SCO3407, Zinc-dependent metalloprotease, Streptomyces coelicolor

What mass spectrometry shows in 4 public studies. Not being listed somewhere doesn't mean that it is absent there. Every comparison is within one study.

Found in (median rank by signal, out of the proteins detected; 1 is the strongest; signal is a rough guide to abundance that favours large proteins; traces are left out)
cultured cells | no. 380 of 1900 (4 studies, 260 to 610)

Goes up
65 h vs 33 h after inoculation (after vs before phosphate depletion) [mycelium of Streptomyces coelicolor M1152 from batch fermentations]: 2.5x (n=3)
atrA overexpression vs empty vector, both in scbA deletion strain, 27 h [Streptomyces coelicolor A3(2) scbA deletion strains grown on solid 79NG medium]: 1.7x (n=3)